Title: rrp40, Exosome complex component rrp40, Schizosaccharomyces pombe

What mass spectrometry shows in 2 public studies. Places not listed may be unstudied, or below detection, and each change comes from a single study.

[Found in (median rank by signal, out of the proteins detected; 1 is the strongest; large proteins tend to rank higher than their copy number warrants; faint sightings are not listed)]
cultured cells — no. 1500 of 3600 (1 study)

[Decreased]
thiamine (4 h, slp1 repression) vs 0 h, in fission yeast p41-nmt1:slp1 cells grown in EMM: 1.6x (n=4)
thiamine (6 h, slp1 repression) vs 0 h, in fission yeast p41-nmt1:slp1 cells grown in EMM: 2.1x (n=4)